## CEBPA ChIP-SICAP chromatin pull-down versus IgG control in human MOLM-1 acute myeloid leukemia cells

MOLM-1 is a human myeloid leukemia cell line carrying a 3q rearrangement. In this rearrangement the GATA2 distal hematopoietic enhancer is moved next to the EVI1 (MECOM) gene and drives its overexpression. CEBPA is a myeloid transcription factor that binds this enhancer. ChIP-SICAP immunoprecipitates formaldehyde-fixed chromatin with an antibody against the bait, biotinylates the captured DNA and then purifies the proteins bound to that DNA on streptavidin; here a CEBPA antibody is compared with a nonspecific IgG antibody.

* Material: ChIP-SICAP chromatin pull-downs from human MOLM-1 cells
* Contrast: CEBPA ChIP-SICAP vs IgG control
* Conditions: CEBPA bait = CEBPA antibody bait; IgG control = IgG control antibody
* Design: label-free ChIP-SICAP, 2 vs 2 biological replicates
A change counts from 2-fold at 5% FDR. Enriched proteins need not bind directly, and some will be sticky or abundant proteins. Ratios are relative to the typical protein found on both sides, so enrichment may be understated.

Of 78 proteins tested, 7 were enriched.

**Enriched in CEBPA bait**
* Histone H2A type 1-J (H2AC14/H2AC12/H2AJ/…) [29-fold, 2/2 agree]
* Transcription intermediary factor 1-beta (TRIM28) [6.8-fold, 2/2 agree]
* Chromobox protein homolog 3 (CBX3) [5.7-fold, 2/2 agree]
* Histone-binding protein RBBP4 (RBBP4) [3.3-fold, 2/2 agree]
* High mobility group protein B1 (HMGB1/HMGB1P1) [2.8-fold, 2/2 agree]

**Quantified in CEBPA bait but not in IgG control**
* CCAAT/enhancer-binding protein alpha (CEBPA) [2/2 replicates]
* CCAAT/enhancer-binding protein gamma (CEBPG) [2/2 replicates]

CEBPA itself and its heterodimerization partner CEBPG were detected only in the CEBPA captures, which supports specific capture of the bait. The other enriched proteins are chromatin components such as histone H2A, the corepressor TRIM28, the heterochromatin protein CBX3 (HP1γ), the histone chaperone RBBP4 and HMGB1. These are enrichments over an IgG pull-down from chromatin bound by CEBPA across the genome, not changes in cellular abundance, and they are not restricted to the 3q enhancer.